XB5727280.S – LOC494706 protein in Xenopus laevis

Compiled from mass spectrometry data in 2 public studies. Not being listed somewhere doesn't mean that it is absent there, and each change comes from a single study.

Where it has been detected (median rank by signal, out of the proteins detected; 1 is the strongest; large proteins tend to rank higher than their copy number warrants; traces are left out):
oocytes | no. 2500 of 5100 (1 study)

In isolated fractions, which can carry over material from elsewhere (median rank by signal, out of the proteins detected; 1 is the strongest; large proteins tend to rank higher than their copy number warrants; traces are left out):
egg extract, sucrose gradient fraction | no. 77 of 2000 (1 study)

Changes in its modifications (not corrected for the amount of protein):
T233 phosphorylation (Q4V7J3): Gwl depletion vs control antibody, 4 h after germinal vesicle breakdown — progesterone-matured Xenopus laevis oocytes injected with HA-TRIM21 mRNA — 5.5-fold higher (n=5)